**Ovis aries JEQ12_000684, F-actin-capping protein subunit alpha**

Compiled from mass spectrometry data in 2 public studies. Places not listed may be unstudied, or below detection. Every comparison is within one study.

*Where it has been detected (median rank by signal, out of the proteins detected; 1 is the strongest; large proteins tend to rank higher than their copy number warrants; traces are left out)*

• liver	rank 980 of 4800 (1 study)

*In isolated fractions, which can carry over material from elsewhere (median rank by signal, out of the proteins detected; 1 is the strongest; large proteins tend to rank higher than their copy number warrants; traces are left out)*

• amniotic epithelial cells, culture medium	rank 360 of 2400 (1 study)
• amniotic epithelial cells, microvesicle-depleted culture medium	rank 410 of 2100 (1 study)